ATP-dependent DNA/RNA helicase DHX36 (Dhx36), Mus musculus

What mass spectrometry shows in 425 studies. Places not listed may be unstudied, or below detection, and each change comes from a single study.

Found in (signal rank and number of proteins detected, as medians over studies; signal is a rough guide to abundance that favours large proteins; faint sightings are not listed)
* B16-F10 cells  #400 of 7400 (1 study)
* embryo head  #720 of 7400 (1 study)
* spermatocytes  #810 of 7000 (1 study)
* ML-1 cells  #960 of 7000 (1 study)
* B16 cells  #930 of 5600 (1 study)
* neocortex  #890 of 5100 (1 study)
* E0771 cells  #970 of 6000 (1 study)
* pre-B cells  #710 of 3100 (1 study)
* retinal progenitor cells  #890 of 4700 (1 study)
* NSC-34 cells  #1000 of 6300 (1 study)
* Th2 cells  #1100 of 7200 (2 studies, 820 to 1400)
* lymph node T cells  #1200 of 7000 (1 study)
* neuroblastoma tumor  #1300 of 8200 (2 studies, 1000 to 1600)
* spinal cord neural stem cells  #1100 of 5400 (1 study)
* KPK cells  #920 of 3700 (1 study)
* dorsal root ganglion  #1400 of 7900 (3 studies, 780 to 2800)
* KP-1 cells  #960 of 3600 (1 study)
* anterior presomitic mesoderm  #1400 of 7500 (1 study)
* dentate gyrus  #1100 of 4700 (1 study)
* somites  #1400 of 7500 (1 study)
* blood progenitor cells  #1500 of 8300 (1 study)
* podocytes  #1500 of 7400 (1 study)
* gastruloids  #1200 of 5000 (1 study)
* cortical neurons (Mus musculus with West Nile virus)  #1200 of 4800 (1 study)
* Ba/F3 cells  #1300 of 4900 (3 studies, 1200 to 1300)
* head  #1400 of 5800 (1 study)
* posterior presomitic mesoderm  #1600 of 7400 (1 study)
* mini-oocytes  #1500 of 6000 (1 study)
* neural stem cells  #1200 of 4000 (3 studies, 650 to 1700)
* spermatogonia  #1700 of 7300 (1 study)
* Hoxb8 progenitor cells  #1300 of 4800 (1 study)
* ovary  #1600 of 6900 (2 studies, 1300 to 2000)
* tenocytes  #1600 of 6200 (1 study)
* NCU10K cells  #1200 of 3600 (1 study)
* muscle satellite cells  #1000 of 2700 (1 study)
* frontal cortex  #1300 of 4200 (1 study)
* activated B cells  #1800 of 7800 (2 studies, 1700 to 1900)
* colon epithelial cells  #1700 of 6800 (3 studies, 1500 to 4300)
* T cells  #1700 of 6100 (3 studies, 1600 to 2600)
* bone marrow pro/pre-B cells  #1400 of 4200 (1 study)
* Th17 cells  #1600 of 6000 (1 study)
* LM3 cells  #1600 of 5800 (1 study)
* embryonic stem cells  #1500 of 5000 (24 studies, middle half 1300 to 1900)
* neural progenitor cells  #1500 of 4600 (2 studies, 1300 to 1600)
* activated CD4+ T cells  #1500 of 4600 (2 studies, 1300 to 1800)
* reticulocytes  #1200 of 2700 (1 study)
* IMG microglial cells  #2000 of 7700 (2 studies, 1500 to 2500)
* MH22a cells  #1800 of 6300 (1 study)
* C2C12 cells  #1800 of 6100 (2 studies, 1400 to 2200)
* embryonic fibroblasts  #1800 of 6400 (20 studies, middle half 1500 to 2300)
* blood myeloid cells  #1800 of 6000 (1 study)
* cortical projection neurons  #870 of 1400 (1 study)
* cytotoxic T cells  #1900 of 6600 (5 studies, 1700 to 2000)
* B cells  #1800 of 6000 (3 studies, 1400 to 2500)
* fibroblasts  #1900 of 6400 (2 studies)
* LLC cells  #1800 of 5500 (1 study)
* naive CD4+ T cells  #1500 of 4200 (2 studies, 910 to 2200)
* Pfa1 cells  #1500 of 4100 (1 study)
* spinal cord stem cell cultures  #1700 of 4900 (1 study)
* Neuro-2a cells  #2000 of 6900 (3 studies, 1500 to 2300)
* iKras PDAC cells  #1700 of 5100 (1 study)
* J774A.1 cells  #1900 of 5900 (1 study)
* CD8+ T cells  #2000 of 6600 (13 studies, middle half 1500 to 2300)
* pluripotent stem cells  #2100 of 7000 (1 study)
* cortical astrocytes  #2000 of 6500 (1 study)
* N9 microglia  #2000 of 6300 (1 study)
* primary neurons  #2400 of 9200 (1 study)
* NIH-3T3 cells  #1900 of 5700 (5 studies, 1400 to 2500)
* tail tendon  #1200 of 2300 (1 study)
* pericytes  #1800 of 5000 (1 study)
* Hepa 1-6 cells  #2000 of 6100 (2 studies, 1200 to 2900)
* glomeruli  #2600 of 9700 (1 study)
* round spermatids  #2100 of 6100 (2 studies, 1700 to 2500)
* AML12 cells  #2000 of 5600 (2 studies, 1200 to 2700)
* CGR8 cells  #2100 of 6000 (1 study)
* spleen B cells  #2100 of 5900 (2 studies, 2000 to 2200)
* forebrain excitatory neurons  #1900 of 4700 (1 study)
* embryonic cerebral cortex  #2100 of 6200 (2 studies, 1700 to 2500)
* immortalized macrophages  #1900 of 4900 (1 study)
* Hoxb8-derived macrophages  #2000 of 5100 (2 studies, 620 to 3300)
* thymus  #2400 of 7800 (3 studies, 1500 to 3200)
* embryo  #2000 of 5400 (2 studies, 1400 to 2700)
* Paneth cells (Mus musculus with Salmonella enterica)  #1900 of 4600 (1 study)
* AML cells  #2100 of 5600 (1 study)
* MIN6 cells  #2500 of 8300 (1 study)
* naive CD8+ T cells  #1900 of 4700 (2 studies, 1400 to 2400)
* lens  #1600 of 3100 (2 studies, 1400 to 1700)
* mIMCD-3 cells  #2000 of 5100 (2 studies, 1100 to 2900)
* small cell lung cancer cells  #2200 of 5700 (1 study)
* cancer-associated fibroblasts  #2100 of 5500 (1 study)
* preCFU-E bone marrow progenitors  #1900 of 4400 (1 study)
* CD4+ T cells  #2500 of 7100 (7 studies, 1500 to 3500)
* Pfa1 embryonic fibroblasts  #1600 of 2800 (1 study)
* Paneth cells  #2000 of 4600 (1 study)
* CLU177 cells  #2000 of 4100 (1 study)
* colon (Mus musculus with Citrobacter rodentium)  #2100 of 4700 (1 study)
* muscle stem cells  #2400 of 5900 (2 studies, 2000 to 2700)
* MutuDC cells  #2500 of 6400 (1 study)
* pancreas  #2600 of 7000 (3 studies, 1400 to 3300)
* sciatic nerve  #2600 of 6700 (4 studies, 2000 to 4000)
* bEnd.3 cells  #2300 of 5300 (2 studies, 2000 to 2600)
* lung fibroblasts  #2600 of 7100 (1 study)
* preMegE bone marrow progenitors  #2100 of 4200 (1 study)
* cortical cultures  #2100 of 4200 (1 study)
* thalamus  #3000 of 8800 (1 study)
* full-grown oocytes  #2000 of 3800 (2 studies, 1600 to 2300)
* immortalized bone marrow-derived macrophages  #2300 of 5100 (3 studies, 1800 to 3000)
* testis  #2700 of 6600 (6 studies, 2000 to 4800)
* lineage-negative bone marrow cells  #2100 of 4000 (1 study)
* BMA3.1A7 cells  #2500 of 5500 (1 study)
* cortical cultures (Mus musculus with Human alphaherpesvirus 1)  #2100 of 4100 (1 study)
* kidney medullary cells  #2200 of 4200 (1 study)
* bone marrow inflammatory monocytes  #2700 of 6700 (1 study)
* inhibitory forebrain neurons  #2100 of 3800 (1 study)
* neural retina  #2700 of 6200 (2 studies, 2300 to 3000)
* intestinal organoids  #2500 of 5300 (2 studies, 2300 to 2700)
* cortical neurons  #2600 of 5800 (6 studies, 1400 to 3200)
* pancreatic cancer cells  #2900 of 7100 (1 study)
* retina  #2400 of 4800 (7 studies, 1600 to 3200)
* lung tumor  #2500 of 5000 (2 studies, 1800 to 3200)
* calvaria  #2400 of 4600 (1 study)
* RAW264.7 cells  #2600 of 5300 (3 studies, 2400 to 3600)
* T-cell blasts  #2300 of 4100 (1 study)
* ileum  #2800 of 6100 (1 study)
* spleen  #3100 of 7000 (10 studies, middle half 2500 to 3400)
* bone marrow  #3200 of 7600 (2 studies, 3000 to 3400)
* natural killer cells  #2500 of 4600 (2 studies, 2400 to 2600)
* late 2-cell embryo  #2700 of 5200 (2 studies, 2300 to 3100)
* proximal colon  #2800 of 5900 (1 study)
* submandibular gland  #2300 of 3900 (1 study)
* reprogrammed hepatocytes  #2300 of 3800 (1 study)
* late 1-cell embryo  #2700 of 5200 (2 studies, 2400 to 3000)
* lung adenocarcinoma cells  #2800 of 5500 (1 study)
* 3T3-L1 adipocytes  #2000 of 3000 (1 study)
* astrocytes  #3100 of 6800 (2 studies)
* MII oocytes  #2700 of 5200 (2 studies, 2500 to 3000)
* distal colon  #2900 of 6000 (1 study)
* forearm bone  #3000 of 6400 (1 study)
* fetal liver HSPCs  #2300 of 3800 (1 study)
* liver  #2900 of 5700 (49 studies, middle half 2300 to 3300)
* activated splenocytes  #2700 of 5000 (1 study)
* forebrain  #3400 of 7600 (1 study)
* hematopoietic progenitor cells  #3100 of 6600 (1 study)
* primary myoblasts  #2800 of 5000 (2 studies, 2300 to 3300)
* hippocampal CA pyramidal cell layer  #2400 of 3800 (1 study)
* glomerulus  #2500 of 4200 (1 study)
* quadriceps muscle  #2500 of 4000 (1 study)
* liver sinusoidal endothelial cells  #3200 of 6500 (1 study)
* hippocampal neurons  #3400 of 7300 (2 studies, 3100 to 3700)
* liver endothelial cells  #2600 of 4100 (1 study)
* striatum  #3600 of 8300 (2 studies, 2500 to 4800)
* MEF cells  #2900 of 5100 (1 study)
* brain  #3200 of 6300 (22 studies, middle half 2800 to 3600)
* sublingual gland  #2500 of 3900 (1 study)
* preosteoclasts  #3000 of 5600 (1 study)
* cerebellum  #3200 of 6200 (4 studies, 2100 to 4300)
* small intestine  #3200 of 6000 (2 studies, 2800 to 3500)
* cerebral cortex  #3400 of 6800 (7 studies, 1300 to 5000)
* induced regulatory T cells  #2500 of 3800 (1 study)
* prefrontal cortex  #3200 of 6200 (3 studies, 3100 to 3300)
* oocytes  #2500 of 3800 (4 studies, 1200 to 2700)
* GT1-7 cells  #2700 of 4200 (1 study)
* lung  #3300 of 6400 (12 studies, middle half 3000 to 3700)
* bone marrow-derived macrophages  #3300 of 6300 (6 studies, 1900 to 4300)
* hypothalamus  #3300 of 6300 (3 studies, 3000 to 4100)
* colon epithelium (Mus musculus with Citrobacter rodentium)  #3400 of 6300 (1 study)
* kidney glomerulus  #4000 of 8800 (1 study)
* brown adipose tissue  #3300 of 6100 (3 studies, 2300 to 4500)
* macrophages  #3100 of 5500 (2 studies, 2700 to 3600)
* paw skin  #3500 of 6900 (2 studies, 2000 to 5100)
* bone marrow neutrophils  #2800 of 4200 (1 study)
* blastocyst  #3100 of 5200 (2 studies, 3000 to 3100)
* diaphragm  #3300 of 6100 (1 study)
* calvarial osteoblasts  #3000 of 4800 (1 study)
* heart  #3500 of 6500 (3 studies, 2200 to 4600)
* pelvis  #3400 of 6100 (1 study)
* hepatoma cells  #4100 of 8600 (1 study)
* hippocampus  #3300 of 5600 (14 studies, middle half 2800 to 3600)
* bone marrow monocytes  #2800 of 4100 (1 study)
* hepatocytes  #3900 of 7700 (2 studies, 2800 to 5100)
* pancreatic islets  #4100 of 8500 (2 studies, 3900 to 4300)
* cardiac outflow tract  #3500 of 6200 (1 study)
* large intestine  #3800 of 7300 (1 study)
* peritoneal mast cells  #3100 of 4700 (1 study)
* thoracic aorta  #4000 of 7900 (1 study)
* kidney  #3600 of 6300 (12 studies, middle half 3000 to 4000)
* nucleus pulposus  #3000 of 4300 (1 study)
* femur  #3600 of 6200 (1 study)
* heart left ventricle  #3300 of 5000 (1 study)
* skin fibroblasts  #3500 of 5400 (1 study)
* γδT17 cells  #3800 of 6100 (1 study)
* marginal zone B cells  #3400 of 4900 (1 study)
* splenic marginal zone B cells  #3400 of 4900 (1 study)
* BV-2 cells  #3900 of 6200 (3 studies, 3100 to 4200)
* spinal cord macrophages  #4600 of 8400 (1 study)
* visceral adipose tissue  #4700 of 8700 (1 study)
* subcutaneous adipose tissue  #4700 of 8700 (1 study)
* colon  #4800 of 8800 (3 studies, 2300 to 5200)
* adipose tissue  #4100 of 6500 (1 study)
* mast cells  #4200 of 6600 (1 study)
* microglia  #4600 of 7400 (3 studies, 2500 to 4700)
* stomach  #4700 of 7700 (2 studies)
* cultured microglia  #4600 of 7000 (1 study)
* gonadal adipose tissue  #4400 of 6400 (1 study)
* peritoneal macrophages  #4700 of 6800 (1 study)
* brain endothelial cells  #4900 of 7200 (1 study)
* intestinal epithelial cells  #5000 of 7300 (1 study)
* intestine  #5500 of 8000 (1 study)

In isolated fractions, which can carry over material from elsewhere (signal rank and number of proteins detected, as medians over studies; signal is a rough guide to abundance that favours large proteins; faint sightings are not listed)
* embryonic fibroblasts, chromatin gradient fraction 5  #130 of 570 (1 study)
* iKras PDAC cells, RNA-bound proteins (OOPS interface)  #410 of 2600 (1 study)
* J774 macrophages, light membranes  #550 of 3100 (1 study)
* neocortex, polysomes  #450 of 2000 (1 study)
* embryonic stem cells, nucleus  #920 of 4200 (3 studies, 880 to 1700)
* inferior colliculus, synaptosome-enriched P2 fraction  #1200 of 4700 (1 study)
* embryonic stem cells, chromatin  #1300 of 5700 (2 studies, 980 to 1700)
* pluripotent stem cells, chromatin  #1400 of 5600 (1 study)
* stem cells, chromatin  #1400 of 4600 (1 study)
* bone marrow, cytoplasm  #1800 of 7300 (1 study)
* C2C12 cells, cytoplasm  #1800 of 6900 (1 study)
* cerebral cortex, cytosol  #2400 of 8200 (1 study)

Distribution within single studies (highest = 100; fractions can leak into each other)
* BV-2 cells 100, cultured microglia 27, microglia 25
* dorsal root ganglion 100, paw skin 30, dorsal spinal cord 21, sciatic nerve 19

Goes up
* LPS + IL-4 stimulation vs naive — primary B cells from mouse lymph nodes, activated in culture — 2.1× (n=3)
* activated vs naive — primary B cells from mouse lymph nodes — 1.6× (n=3)
* LPS and IL-4 (24 h) vs naive — CD19+ B cells sorted from lymph nodes of adult C57BL/6 mice — 1.6× (n=3)
* anti-CD40 + IL-4 (40 h) vs naive — B cells purified from lymph nodes of adult C57BL/6 mice — 1.8× (n=3)
* anti-IgM (40 h) vs naive — B cells purified from lymph nodes of adult C57BL/6 mice — 1.7× (n=3)
* anti-IgM + anti-CD40 (40 h) vs naive — B cells purified from lymph nodes of adult C57BL/6 mice — 1.8× (n=3)
* anti-IgM + anti-CD40 + IL-4 (40 h) vs naive — B cells purified from lymph nodes of adult C57BL/6 mice — 1.9× (n=3)
* anti-IgM + IL-4 (40 h) vs naive — B cells purified from lymph nodes of adult C57BL/6 mice — 1.8× (n=3)
* CD3/CD28 stimulation for 48 h vs not stimulated, Foxk1 knockout — CD8+ T cells from wild-type mice — 1.8× (n=4)
* Pam3CSK4 priming then transfected Kdo2-lipid A vs untreated — immortalized bone-marrow-derived macrophages from mice — 1.7× (n=3)
* 24 h activation with anti-CD3/CD28 vs resting, young mice — naive CD4+ T cells purified from spleens of mice — 1.8× (n=3)
* valinomycin with oleic acid vs valinomycin alone — mouse NIH-3T3 fibroblasts — quantified only in Valinomycin + oleic acid (n=3)

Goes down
* 4 weeks vs 1 week of age — brain of C57BL/6J mice — 1.6× (n=9)
* Acly shRNA knockdown vs control — mouse C3H10T1/2 cells — 1.5× (n=3)
* day 4 neutrophils vs day 0 progenitors, control cells — neutrophils differentiated from mouse Hoxb8 cells for 4 days vs mouse Hoxb8 cell-derived progenitors, before differentiation — 4.3× (n=3)
* differentiated enterocyte-like state (Wnt inhibition with IWP-2) vs crypt-like state (Wnt stimulation with CHIR99021) — mini-gut organoids grown from mouse Lgr5+ intestinal stem cells in Matrigel — 1.6× (n=3)
* differentiated (Wnt inhibition, IWP-2) vs crypt-like (Wnt stimulation, CHIR99021) — mini-gut organoids grown in Matrigel from mouse Lgr5+ intestinal stem cells — 1.6× (n=3)
* P0 vs E17 — neocortex lysate of CD-1 mice — 2.2× (n=3)
* IFN-γ activation vs resting — phagosomes isolated from RAW264.7 mouse macrophages — 2.2× (n=3)

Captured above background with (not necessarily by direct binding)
* UV cross-linked vs non-cross-linked, R6/2 model — RNA-bound peptides from brain cells of 12-week-old wild-type and R6/2 Huntington's disease model mice — 8.5× (n=5)
* FUS pull-down vs control pull-down — affinity pull-downs from cultured mouse cells — 5.4× (n=4)
* FLAG-Eif4a2 isoform 1 pull-down vs empty FLAG vector — anti-FLAG pull-downs from Eif4a2-knockout mouse embryonic stem cells — 65× (n=3)
* FLAG-Eif4a2 PTC pull-down vs empty FLAG vector — anti-FLAG pull-downs from Eif4a2-knockout mouse embryonic stem cells — 2.7× (n=3)
* HA ribosome pull-down vs control without HA, after transverse aortic constriction — TRAP eluates from hearts of RiboTag mice — quantified only in TAC HA (n=4)
* RACK2 pull-down vs beads without RACK2, both with 10 uM KIKIC peptide — pull-downs with avidin beads from mouse liver lysate — 3.3× (n=2)
* let-7c pull-down vs negative control RNA pull-down — RNA pull-downs from mouse Neuro-2a cells — quantified only in let-7c (n=3)
* let-7c pull-down vs beads alone — RNA pull-downs from mouse Neuro-2a cells — quantified only in let-7c (n=3)
* wild-type SFPQ pull-down vs empty vector — co-immunoprecipitations from mouse N2A cells expressing HA-tagged human SFPQ variants or empty vector — 3.5× (n=4)
* altSFPQ pull-down vs empty vector — co-immunoprecipitations from mouse N2A cells expressing HA-tagged human SFPQ variants or empty vector — 3.5× (n=4)
* NLS-truncated SFPQ pull-down vs empty vector — co-immunoprecipitations from mouse N2A cells expressing HA-tagged human SFPQ variants or empty vector — 3.5× (n=4)
* wild-type SFPQ pull-down vs empty vector, both under oxidative stress — co-immunoprecipitations from mouse N2A cells expressing HA-tagged human SFPQ variants or empty vector — 2.3× (n=4); this study has 2 more such comparisons
* Biotin-pd7SK pull-down vs scrambled Biotin-scr control — streptavidin pull-downs with biotinylated RNA oligonucleotides from lysate of mouse NSC-34 cells — 3× (n=3)
* anti-α1 IP vs anti-Gria2/3 control IP — immunoprecipitates from mouse olfactory bulb extract — 2.2× (n=4)
* poly(A:U) vs poly(U) — nucleic acid affinity pull-downs from lysates of mouse RAW 264.7 macrophages — 3× (n=4)
* 5' cap0 dsRNA vs 5' hydroxyl dsRNA — nucleic acid affinity pull-downs from lysates of mouse RAW 264.7 macrophages — quantified only in dsRNA-CAP0 (n=4)

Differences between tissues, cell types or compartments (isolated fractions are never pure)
* dorsal spinal cord vs dorsal root ganglia — Mus musculus — 4.9× lower (n=6)
* kidney vs liver, ZT4 — Mus musculus nuclear extract — 2.1× lower (n=3)
* kidney vs liver, ZT7 — Mus musculus nuclear extract — 2.3× lower (n=3)
* lung vs liver, ZT7 — Mus musculus nuclear extract — 2.8× lower (n=3)
* nucleus vs whole cell input — mouse neural stem cells — 1.5× higher (n=4)
* thymus vs spleen — Mus musculus — 1.5× higher (n=3)